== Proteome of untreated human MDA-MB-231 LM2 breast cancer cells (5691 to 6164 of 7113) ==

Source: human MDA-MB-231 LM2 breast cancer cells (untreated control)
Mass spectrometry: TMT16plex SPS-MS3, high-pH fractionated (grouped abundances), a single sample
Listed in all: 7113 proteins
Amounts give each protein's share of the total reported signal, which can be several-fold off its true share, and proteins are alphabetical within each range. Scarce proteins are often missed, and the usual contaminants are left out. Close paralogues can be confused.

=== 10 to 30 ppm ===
gene	protein
A0A384MDT0	Epididymis secretory sperm binding protein
A0A384NPH9	Epididymis secretory sperm binding protein
A0A384NQ31	Epididymis secretory sperm binding protein
A0A384NY64	Epididymis secretory sperm binding protein
ABCA1	Phospholipid-transporting ATPase ABCA1
ABCB10	ATP-binding cassette sub-family B member 10, mitochondrial
ABI2	Abl interactor 2
ACADSB	Acyl-CoA dehydrogenase short/branched chain isoform 1
ACP6	Lysophosphatidic acid phosphatase type 6
ADCK3	Chaperone, ABC1 activity of bc1 complex like (S. pombe), isoform CRA_b
ADCY9	Adenylate cyclase type 9
AFF1	AF-4 protein
AGO1	cDNA, FLJ94852, highly similar to Homo sapiens eukaryotic translation initiation factor 2C, 1 (EIF2C1), mRNA
AKTIP	AKT-interacting protein
ALDH1B1	Aldehyde dehydrogenase X, mitochondrial
ALG8	Alpha-1,3-glucosyltransferase
ALKBH8	tRNA (carboxymethyluridine(34)-5-O)-methyltransferase ALKBH8
AMPD3	AMP deaminase 3
ANKRD26	ANKRD26 protein
AP4B1	AP complex subunit beta
AP4M1	AP-4 complex subunit mu-1
AP4S1	AP-4 complex subunit sigma-1
APBA3	Amyloid-beta A4 precursor protein-binding family A member 3
APBB1	Amyloid-beta A4 precursor protein-binding family B member 1
ARGLU1	Uncharacterized protein
ARHGAP23	Rho GTPase-activating protein 23
ARHGEF17	Rho guanine nucleotide exchange factor 17
ARL13B	ADP-ribosylation factor-like protein 13B
ARL6IP4	ADP-ribosylation factor-like protein 6-interacting protein 4
ARRDC3	Arrestin domain-containing protein 3
ASB9	Ankyrin repeat and SOCS box protein 9
ASH1L	Histone-lysine N-methyltransferase ASH1L
ATP13A3	Cation-transporting ATPase
ATP2A1	cDNA FLJ35372 fis, clone SKMUS2001742, highly similar to Sarcoplasmic/endoplasmic reticulum calcium ATPase 1
ATP5IF1	ATPase inhibitor, mitochondrial
ATXN7L3B	Ataxin-7-like protein 3B
B3GALT6	Beta-1,3-galactosyltransferase 6
B4DYW0	Mannosyltransferase
BAZ2B	Bromodomain adjacent to zinc finger domain protein 2B
BCKDK	Branched-chain alpha-ketoacid dehydrogenase kinase
BCS1L	cDNA FLJ77826, highly similar to Homo sapiens BCS1-like (yeast), mRNA
BDH1	D-beta-hydroxybutyrate dehydrogenase, mitochondrial
BLOC1S3	Biogenesis of lysosome-related organelles complex 1 subunit 3
BLOC1S6	Biogenesis of lysosome-related organelles complex 1 subunit 6
BORCS7	BLOC-1-related complex subunit 7
C15orf39	Uncharacterized protein C15orf39
C17orf70	Fanconi anemia core complex 100 kDa subunit
C18orf32	UPF0729 protein C18orf32
C19orf6	cDNA FLJ38437 fis, clone FEBRA2016572, highly similar to Membralin
C2CD2L	Phospholipid transfer protein C2CD2L
C6orf106	Chromosome 6 open reading frame 106, isoform CRA_a
CA13	Carbonic anhydrase 13
CARD10	Caspase recruitment domain-containing protein 10
CARD19	Caspase recruitment domain-containing protein 19
CARS2	Probable cysteine--tRNA ligase, mitochondrial
CASC5	CASC5 protein
CASP8AP2	CASP8-associated protein 2
CBLL1	E3 ubiquitin-protein ligase Hakai
CBX6	Chromobox protein homolog 6
CCDC117	Coiled-coil domain-containing protein 117
CCDC136	Uncharacterized protein
CCDC167	Coiled-coil domain-containing protein 167
CCDC174	Coiled-coil domain-containing protein 174
CCDC59	Thyroid transcription factor 1-associated protein 26
CCDC97	Uncharacterized protein
CCNB2	Mitotic specific cyclin B2
CD22	B-cell receptor CD22
CD276	
CDC25B	M-phase inducer phosphatase 2
CDC42EP3	Cdc42 effector protein 3
CDCA5	Sororin
CDIPT	CDP-diacylglycerol--inositol 3-phosphatidyltransferase
CELSR1	Cadherin EGF LAG seven-pass G-type receptor 1
CENPQ	Chromosome 6 open reading frame 139, isoform CRA_a
CEP128	Centrosomal protein of 128 kDa
CEP135	Centrosomal protein of 135 kDa
CEP78	Centrosomal protein of 78 kDa
CFAP298	Cilia- and flagella-associated protein 298
CFAP418	Cilia- and flagella-associated protein 418
CHAC2	Glutathione-specific gamma-glutamylcyclotransferase 2
CHMP2A	Charged multivesicular body protein 2a
CHPF	Chondroitin sulfate synthase 2
CHSY1	Chondroitin sulfate synthase 1
CKAP2	Cytoskeleton associated protein 2
CKS1B	Cyclin-dependent kinases regulatory subunit
CLASRP	cDNA FLJ37362 fis, clone BRAMY2024004, highly similar to Splicing factor, arginine/serine-rich 16
CMC2	COX assembly mitochondrial protein 2 homolog
COL7A1	Collagen alpha-1(VII) chain
COX2	Cytochrome c oxidase subunit 2
CRTC1	CREB-regulated transcription coactivator 1
CSF1	Macrophage colony-stimulating factor 1
CSNK1E	Casein kinase I isoform epsilon
CST1	Cystatin-SN
CYFIP2	Cytoplasmic FMR1-interacting protein
DCAF15	DDB1- and CUL4-associated factor 15
DCLK1	Serine/threonine-protein kinase DCLK1
DCP1B	mRNA-decapping enzyme 1B
DCUN1D3	DCN1-like protein 3
DEGS1	Degenerative spermatocyte homolog 1, lipid desaturase (Drosophila), isoform CRA_a
DENND4B	DENN domain-containing protein 4B
DESI1	Desumoylating isopeptidase 1
DFFB	DNA fragmentation factor subunit beta
DHCR7	cDNA FLJ77740, highly similar to Homo sapiens 7-dehydrocholesterol reductase, mRNA
DHDDS	Dehydrodolichyl diphosphate synthase complex subunit DHDDS
DHRS1	Dehydrogenase/reductase SDR family member 1
DMXL1	DmX-like protein 1
DNAJB2	DnaJ homolog subfamily B member 2
DNAJC19	DnaJ-like protein subfamily C member 19 isoform 1
DPH2	2-(3-amino-3-carboxypropyl)histidine synthase subunit 2
DPH7	Diphthine methyltransferase
DPM3	DPM3 protein
DPY30	Protein dpy-30 homolog
DUSP11	RNA/RNP complex-1-interacting phosphatase
DVL3	Segment polarity protein dishevelled homolog DVL-3
DYM	Dymeclin
DYNLT3	Dynein light chain Tctex-type 3
DYRK1A	Dual-specificity tyrosine-phosphorylation-regulated kinase 1A
ECM1	Testicular tissue protein Li 61
EEIG2	EEIG family member 2
EFNB2	Ephrin-B2
EIF1B	Translation factor sui1 homolog
ELL2	RNA polymerase II elongation factor ELL2
EPB41L1	cDNA FLJ39529 fis, clone PUAEN2004067, highly similar to Band 4.1-like protein 1
EPCAM	Epithelial cell adhesion molecule
ERCC1	DNA excision repair protein ERCC-1
ERF	cDNA FLJ54385, highly similar to ETS domain-containing transcription factor ERF
ERMARD	Endoplasmic reticulum membrane-associated RNA degradation protein
EVI2B	Protein EVI2B
EXT2	Exostoses (Multiple) 2
EYA3	Eyes absent homolog
EZH1	Histone-lysine N-methyltransferase EZH1
FAM18B1	Golgi apparatus membrane protein TVP23 homolog
FAM193A	Protein FAM193A
FAM204A	Protein FAM204A
FAM20B	Glycosaminoglycan xylosylkinase
FAM221A	Protein FAM221A
FAM234B	Protein FAM234B
FAM241A	Uncharacterized protein FAM241A
FAM32A	Protein FAM32A
FAM60A	cDNA FLJ55197, highly similar to Protein FAM60A
FANCA	Fanconi anemia group A protein
FARP2	FERM, ARHGEF and pleckstrin domain-containing protein 2
FBLIM1	Filamin-binding LIM protein 1
FBXL2	F-box/LRR-repeat protein 2
FBXO18	F-box protein, helicase, 18, isoform CRA_d
FBXO7	cDNA FLJ76913, highly similar to Homo sapiens F-box protein 7 (FBXO7), mRNA
FCF1	Chromosome 14 open reading frame 111, isoform CRA_c
FGFR1OP2	FGFR1 oncogene partner 2
FHL3	Four and a half LIM domains protein 3
FHOD3	FH1/FH2 domain-containing protein 3
FIBCD1	Fibrinogen C domain-containing protein 1
FIGNL1	cDNA FLJ14631 fis, clone NT2RP2000660, highly similar to Homo sapiens fidgetin-like 1 (FIGNL1), mRNA
FKTN	Ribitol-5-phosphate transferase FKTN
FN3K	Fructosamine-3-kinase
FOXA2	Hepatocyte nuclear factor 3-beta
FOXP1	Forkhead box protein P1
FOXRED1	FAD-dependent oxidoreductase domain-containing protein 1
GALNT3	Polypeptide N-acetylgalactosaminyltransferase 3
GALNT5	Polypeptide N-acetylgalactosaminyltransferase 5
GATB	Glutamyl-tRNA(Gln) amidotransferase subunit B, mitochondrial
GATSL3	Cytosolic arginine sensor for mTORC1 subunit 1
GDPD1	Lysophospholipase D GDPD1
GEMIN2	Gem-associated protein 2
GKAP1	G kinase-anchoring protein 1
GM2A	Ganglioside GM2 activator
GNG5	Guanine nucleotide-binding protein G(I)/G(S)/G(O) subunit gamma-5
GNPTG	GNPTG protein
GPAA1	cDNA, FLJ93169, highly similar to Homo sapiens GPAA1P anchor attachment protein 1 homolog (yeast) (GPAA1), mRNA
GPR39	cDNA FLJ16071 fis, clone HSYRA2001003, highly similar to Probable G-protein coupled receptor 39
GRK5	G protein-coupled receptor kinase 5
GSTM4	Glutathione S-transferase Mu 4
GTSE1	G2 and S phase-expressed protein 1
GUSB	Beta-glucuronidase
H3-3A	Histone H3.3
H3BQF6	Methyltransferase domain-containing protein
H7C417	CRAL-TRIO domain-containing protein
HABP4	Intracellular hyaluronan-binding protein 4
HAUS2	HAUS augmin-like complex subunit 2
HID1	
HIRA	Protein HIRA
HMG20A	cDNA FLJ57155, highly similar to High mobility group protein 20A
HSPBAP1	cDNA FLJ76988, highly similar to Homo sapiens HSPB (heat shock 27kDa) associated protein 1 (HSPBAP1), mRNA
HYLS1	Hydrolethalus syndrome 1, isoform CRA_a
ICAM2	Intercellular adhesion molecule 2
IDS	Iduronate 2-sulfatase (Hunter syndrome), isoform CRA_e
IFP38	Eukaryotic translation initiation factor 3 subunit F
IFT74	IFT74 protein
IGFBP7	Insulin-like growth factor-binding protein 7
IL10RB	Interleukin-10 receptor subunit beta
IL1B	Interleukin-1 beta
IMPAD1	Inositol monophosphatase domain containing 1, isoform CRA_a
ING4	Inhibitor of growth protein 4
INPP5A	Type I inositol 1,4,5-trisphosphate 5-phosphatase
IRF1	IRF1 protein
IRF3	Interferon regulatory factor 3, isoform CRA_a
ITGB3BP	Centromere protein R
JMY	Junction-mediating and -regulatory protein
JTB	Protein JTB
KANSL1	KAT8 regulatory NSL complex subunit 1
KAT5	Histone acetyltransferase
KAT8	Histone acetyltransferase KAT8
KCTD21	BTB/POZ domain-containing protein KCTD21
KDM5B	Lysine-specific demethylase 5B
KIF18B	Kinesin-like protein KIF18B
KMT2C	Histone-lysine N-methyltransferase 2C
KSR1	Kinase suppressor of Ras 1
LCMT2	tRNA wybutosine-synthesizing protein 4
LIMS2	LIM and senescent cell antigen-like-containing domain protein 2
LOC402715	Similar to Importin alpha-2 subunit (Karyopherin alpha-2 subunit) (SRP1-alpha) (RAG cohort protein 1)
LOC440258	LINE-1 retrotransposable element ORF1 protein
LOC442459	DNA repair protein
LPCAT4	Lysophospholipid acyltransferase LPCAT4
LRRC8D	cDNA FLJ34919 fis, clone NT2RP7002779, highly similar to Leucine-rich repeat-containing protein 8D
LRRK1	Leucine-rich repeat serine/threonine-protein kinase 1
LYSMD3	LysM and putative peptidoglycan-binding domain-containing protein 3
MACROD1	ADP-ribose glycohydrolase MACROD1
MAFK	V-maf musculoaponeurotic fibrosarcoma oncogene homolog K (Avian)
MAGI3	Membrane-associated guanylate kinase, WW and PDZ domain-containing protein 3
MAML1	Mastermind-like protein 1
MAP2K6	Mitogen-activated protein kinase kinase 6
MAP3K2	Mitogen-activated protein kinase kinase kinase 2
MAPK13	Mitogen-activated protein kinase 13
MBLAC2	Acyl-coenzyme A thioesterase MBLAC2
MBTD1	MBT domain-containing protein 1
MCCC1	Methylcrotonoyl-CoA carboxylase 1 isoform 1
MECOM	Histone-lysine N-methyltransferase MECOM
MED27	Cofactor required for Sp1 transcriptional activation, subunit 8, 34kDa, isoform CRA_b
METTL2B	tRNA N(3)-cytidine methyltransferase METTL2B
MEX3D	RNA-binding protein MEX3D
MGAT5	Uncharacterized protein MGAT5
MIEF2	Mitochondrial dynamics protein MID49
MIS18BP1	Mis18-binding protein 1
MISP	Mitotic interactor and substrate of PLK1
MLX	Max-like protein X
MND1	Meiotic nuclear division protein 1 homolog
MRNIP	MRN complex-interacting protein
MRPL12	Large ribosomal subunit protein bL12m
MRPL19	cDNA FLJ76832, highly similar to Homo sapiens mitochondrial ribosomal protein L19 (MRPL19), mRNA
MRPL21	Large ribosomal subunit protein bL21m
MRPL41	Large ribosomal subunit protein mL41
MRPL58	Peptidyl-tRNA hydrolase ICT1, mitochondrial
MRPS18C	Mitochondrial ribosomal protein S18C, isoform CRA_b
MRPS26	Small ribosomal subunit protein mS26
MRPS6	Small ribosomal subunit protein bS6m
MSANTD7	Myb/SANT-like DNA-binding domain-containing protein 7
MTHFSD	Methenyltetrahydrofolate synthase domain-containing protein
MTIF3	Mitochondrial translational initiation factor 3, isoform CRA_a
MTSS2	Protein MTSS 2
MUS81	MUS81 endonuclease homolog
MYL12B	Myosin regulatory light chain 12B
N6AMT2	EEF1A lysine methyltransferase 1
NADK2	NAD kinase 2, mitochondrial
NCOA1	Nuclear receptor coactivator
NCS1	Neuronal calcium sensor 1
ND4	NADH-ubiquinone oxidoreductase chain 4
NDFIP2	NEDD4 family-interacting protein 2
NDUFA5	NADH dehydrogenase (Ubiquinone) 1 alpha subcomplex, 5, 13kDa, isoform CRA_b
NDUFA7	NDUFA7 protein
NDUFAF1	Complex I intermediate-associated protein 30, mitochondrial
NDUFB11	Neuronal protein
NEK3	Uncharacterized protein DKFZp434B079
NEMP1	Nuclear envelope integral membrane protein 1
NEURL4	Neuralized-like protein 4
NFKBIA	NF-kappa-B inhibitor alpha
NFKBIL1	NF-kappa-B inhibitor-like protein 1
NFX1	Transcriptional repressor NF-X1
NFYB	Nuclear transcription factor Y subunit beta
NKIRAS2	NF-kappa-B inhibitor-interacting Ras-like protein 2
NOCT	Nocturnin
NOL12	
NOP10	H/ACA ribonucleoprotein complex subunit 3
NOS1AP	Carboxyl-terminal PDZ ligand of neuronal nitric oxide synthase protein
NOTCH1	Neurogenic locus notch homolog protein 1
NR2C2AP	Nuclear receptor 2C2-associated protein
NSUN4	5-cytosine rRNA methyltransferase NSUN4
NUFIP1	FMR1-interacting protein NUFIP1
NUS1	cDNA FLJ43129 fis, clone CTONG3005648
OBI1	ORC ubiquitin ligase 1
OCC1	Overexpressed in colon carcinoma 1 protein
OGFOD2	2-oxoglutarate and iron-dependent oxygenase domain-containing protein 2
ORMDL1	ORM1-like protein 1
ORMDL3	ORM1-like protein 3
OXNAD1	Oxidoreductase NAD-binding domain-containing protein 1
P4HTM	Transmembrane prolyl 4-hydroxylase
PACC1	Proton-activated chloride channel
PAIP2	Polyadenylate-binding protein-interacting protein 2
PAN2	PAN2-PAN3 deadenylation complex catalytic subunit PAN2
PANK2	Pantothenate kinase 2, mitochondrial
PANK3	Pantothenate kinase 3
PCGF2	Polycomb group ring finger 2, isoform CRA_b
PCNX3	Pecanex-like protein 3
PCTP	Phosphatidylcholine transfer protein
PDDC1	PDDC1 protein
PDE4D	Phosphodiesterase
PDE6D	Retinal rod rhodopsin-sensitive cGMP 3',5'-cyclic phosphodiesterase subunit delta
PDZD8	PDZ domain-containing protein 8
PEAK1	Inactive tyrosine-protein kinase PEAK1
PEX19	Peroxisomal biogenesis factor 19 isoform 1
PHF15	E3 ubiquitin-protein ligase Jade-2
PHF2	Lysine-specific demethylase PHF2
PIGU	cDNA FLJ58335, highly similar to GPI transamidase component PIG-U
PIK3CB	Phosphatidylinositol 4,5-bisphosphate 3-kinase catalytic subunit beta isoform
PIP4P2	Type 2 phosphatidylinositol 4,5-bisphosphate 4-phosphatase
PITPNM1	Membrane-associated phosphatidylinositol transfer protein 1
PLCD1	Phosphoinositide phospholipase C
PLEKHG2	Pleckstrin homology domain-containing family G member 2
PLEKHM2	Pleckstrin homology domain-containing family M member 2
PLK1S1	Centrosomal protein kizuna
PLPP3	Phospholipid phosphatase 3
PMM1	Phosphomannomutase
POC5	Centrosomal protein POC5
POLG	DNA polymerase subunit gamma-1
POLR3H	DNA-directed RNA polymerase III subunit RPC8
POMGNT1	cDNA, FLJ79298, highly similar to Protein O-linked-mannosebeta-1,2-N-acetylglucosaminyltransferase 1
POMP	Proteasome maturation protein
POP5	Ribonuclease P/MRP protein subunit POP5
POP7	Ribonuclease P protein subunit p20
POU2F2	POU domain protein
PPM1E	Protein phosphatase 1E
PRAF2	PRA1 family protein
PRDM15	PRDM15 protein
PRKY	Putative serine/threonine-protein kinase PRKY
PRMT9	Protein arginine N-methyltransferase 9
PRR14L	Protein PRR14L
PTP4A1	Protein tyrosine phosphatase type IVA, member 1, isoform CRA_a
PTPN21	DJ1175B15.2 (Protein tyrosine phosphatase, non-receptor type 21)
PTS	6-pyruvoyl tetrahydrobiopterin synthase
PUS3	tRNA pseudouridine(38/39) synthase
PVRL2	Polio virus related protein 2, alpha isoform
Q9H3B7	PRO1252
RAB20	Ras-related protein Rab-20
RABGAP1L	Rab GTPase-activating protein 1-like
RAD1	Cell cycle checkpoint protein RAD1
RAD17	Cell cycle checkpoint protein RAD17
RAD51C	DNA repair protein RAD51 homolog 3
RAET1G	Retinoic acid early transcript 1G
RASSF1	Ras association (RalGDS/AF-6) domain family member 1
RBM23	Probable RNA-binding protein 23
RBM45	RNA-binding protein 45
RC3H2	Roquin-2
RFFL	E3 ubiquitin-protein ligase rififylin
RGPD8	RANBP2-like and GRIP domain-containing protein 8
RMDN2	Regulator of microtubule dynamics protein 2
RNF146	E3 ubiquitin-protein ligase RNF146
RNF216	E3 ubiquitin-protein ligase RNF216
RNF41	cDNA FLJ51733, highly similar to RING finger protein 41
RPF1	Ribosome production factor 1
RPS26	40S ribosomal protein S26
RPS27L	Ribosomal protein eS27-like
RPS6KC1	Ribosomal protein S6 kinase delta-1
RPSAP58	Similar to Laminin receptor 1, isoform CRA_a
RRN3	RNA polymerase I-specific transcription initiation factor RRN3
RUNX1	Runt-related transcription factor 1
RUSC1	AP-4 complex accessory subunit RUSC1
SCAP	Sterol regulatory element-binding protein cleavage-activating protein
SCRN2	Secernin-2
SDC2	Syndecan
SDC4	Syndecan-4
SEC11A	Signal peptidase complex catalytic subunit SEC11
SENP5	
SENP7	Sentrin-specific protease 7
SGMS1	Phosphatidylcholine:ceramide cholinephosphotransferase 1
SGPP1	Sphingosine-1-phosphate phosphatase 1
SIGMAR1	Sigma non-opioid intracellular receptor 1
SLBP	Histone RNA hairpin-binding protein
SLC12A9	FLJ00009 protein
SLC17A5	Solute carrier family 17 (Anion/sugar transporter), member 5, isoform CRA_a
SLC1A4	Neutral amino acid transporter A
SLC25A4	ADP/ATP translocase 1
SLC30A9	cDNA, FLJ93277, highly similar to Homo sapiens solute carrier family 30 (zinc transporter), member 9(SLC30A9), mRNA
SLC35B3	cDNA, FLJ94080, highly similar to Homo sapiens solute carrier family 35, member B3 (SLC35B3), mRNA
SLC39A7	
SLCO3A1	Solute carrier organic anion transporter family member 3A1
SLF2	SMC5-SMC6 complex localization factor protein 2
SMAP2	Stromal membrane-associated protein 2
SMARCD3	SWI/SNF-related matrix-associated actin-dependent regulator of chromatin subfamily D member 3
SNRPF	Small nuclear ribonucleoprotein F
SNRPG	Small nuclear ribonucleoprotein G
SNX25	Sorting nexin-25
SNX29	Sorting nexin-29
SOD3	Superoxide dismutase
SORBS1	Sorbin and SH3 domain-containing protein 1
SORCS2	cDNA FLJ51207, highly similar to VPS10 domain-containing receptor SorCS2
SOX4	Transcription factor SOX-4
SPINDOC	Spindlin interactor and repressor of chromatin-binding protein
SPINT1	Kunitz-type protease inhibitor 1
STIL	STIL protein
STK16	Serine/threonine kinase 16, isoform CRA_a
STRIP2	Striatin-interacting protein 2
STXBP5	Syntaxin binding protein 5 (Tomosyn)
SUFU	Suppressor of fused homolog
SURF2	Surfeit locus protein 2
SZRD1	SUZ RNA-binding domain-containing
SZT2	KICSTOR complex protein SZT2
TAF11	Transcription initiation factor TFIID subunit 11
TAGLN3	Transgelin-3
TAMM41	Phosphatidate cytidylyltransferase, mitochondrial
TAOK2	Serine/threonine-protein kinase TAO2
TAPBP	Tapasin
TBC1D9	TBC1 domain family member 9
TCAF2	TRPM8 channel-associated factor 2
TCEA2	Transcription elongation factor A protein 2
TCEA3	Transcription elongation factor A protein 3
TCEAL1	Transcription elongation factor A protein-like 1
TCF7L2	Transcription factor 7 like 2 isoform E4
TCHP	Trichoplein keratin filament-binding protein
TDRP	Testis development-related protein
TFAP4	TFAP4 protein
TFE3	Transcription factor binding to IGHM enhancer 3, isoform CRA_a
TGFB1	Transforming growth factor beta
TGFBR3	Transforming growth factor beta receptor type 3
TIMM10B	Mitochondrial import inner membrane translocase subunit Tim10 B
TIMM13	Mitochondrial import inner membrane translocase subunit Tim13
TIPIN	TIMELESS-interacting protein
TLR2	Toll-like receptor 2
TLR3	TLR3 protein
TMA7	Translation machinery-associated protein 7
TMCO1	Calcium load-activated calcium channel
TMED1	Transmembrane emp24 domain-containing protein 1
TMEM126B	Complex I assembly factor TMEM126B, mitochondrial
TMEM161A	Transmembrane protein 161A
TMEM167A	Protein kish-A
TMEM62	Transmembrane protein 62
TMEM9B	Transmembrane protein 9B
TNS2	Tensin-2
TOR2A	Torsin-2A
TPI1P1	Triosephosphate isomerase
TRAF5	TNF receptor-associated factor 5
TRIM37	E3 ubiquitin-protein ligase TRIM37
TRIM44	Tripartite motif-containing protein 44
TRPC4AP	Short transient receptor potential channel 4-associated protein
TRPT1	tRNA 2'-phosphotransferase 1
TSEN15	Chromosome 1 open reading frame 19, isoform CRA_c
TSPAN15	Tetraspanin-15
TSPAN9	Tetraspanin-9
TTC33	Tetratricopeptide repeat protein 33
TUBB8	Tubulin beta-8 chain
TULP3	Tubby-related protein 3
TUSC2	Tumor suppressor candidate 2
TUSC3	Tumor suppressor candidate 3
TXNRD3	Thioredoxin reductase 3
UBAC2	
UBE2E1	Ubiquitin-conjugating enzyme E2 E1
USP12	Ubiquitin carboxyl-terminal hydrolase 12
USP6NL	USP6 N-terminal-like protein
VAMP8	Vesicle-associated membrane protein 8
VEZT	Vezatin
VKORC1	Vitamin K epoxide reductase complex subunit 1
VMA21	Vacuolar ATPase assembly integral membrane protein VMA21
VPS72	Vacuolar protein sorting-associated protein 72 homolog
VSNL1	Uncharacterized protein VSNL1
WIPF1	Wiskott-Aldrich syndrome protein interacting protein, isoform CRA_a
YIF1A	Protein YIF1A
YOD1	Ubiquitin thioesterase OTU1
YPEL5	Protein yippee-like 5
ZBTB40	ZBTB40 protein
ZC3H12C	Probable ribonuclease ZC3H12C
ZCCHC7	Zinc finger, CCHC domain containing 7, isoform CRA_b
ZCRB1	Zinc finger CCHC-type and RNA binding motif 1, isoform CRA_a
ZFPL1	Zinc finger protein-like 1, isoform CRA_a
ZKSCAN1	Zinc finger protein with KRAB and SCAN domains 1
ZMIZ2	Zinc finger MIZ domain-containing protein 2
ZNF106	Zinc finger protein 106
ZNF292	Zinc finger protein 292
ZNF330	Zinc finger protein 330
ZNF384	Zinc finger protein 384, isoform CRA_a
ZNF428	Zinc finger protein 428
ZNF507	ZNF507 protein
ZNF532	cDNA FLJ46178 fis, clone TESTI4003944, highly similar to Homo sapiens zinc finger protein 532 (ZNF532), mRNA
ZNF609	Zinc finger protein 609
ZNF618	Zinc finger protein 618
ZNF629	Zinc finger protein 629
ZNF787	Zinc finger protein 787
ZSWIM9	Uncharacterized protein ZSWIM9